Title: Ran GTPase-activating protein 1 (rna1), Schizosaccharomyces pombe

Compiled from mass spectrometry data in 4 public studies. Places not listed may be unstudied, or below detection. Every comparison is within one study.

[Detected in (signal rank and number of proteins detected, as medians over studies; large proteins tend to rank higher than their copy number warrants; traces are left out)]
cultured cells	#500 of 1800 (4 studies, 320 to 580)

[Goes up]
thiamine (3 h, slp1 repression) vs no thiamine (3 h) — fission yeast p41-nmt1:slp1 cells grown in EMM — 1.5-fold (n=4)
thiamine (4 h, slp1 repression) vs 0 h — fission yeast p41-nmt1:slp1 cells grown in EMM — 1.6-fold (n=4)
thiamine (5 h, slp1 repression) vs 0 h — fission yeast p41-nmt1:slp1 cells grown in EMM — 1.7-fold (n=4)
thiamine (6 h, slp1 repression) vs 0 h — fission yeast p41-nmt1:slp1 cells grown in EMM — 1.8-fold (n=4)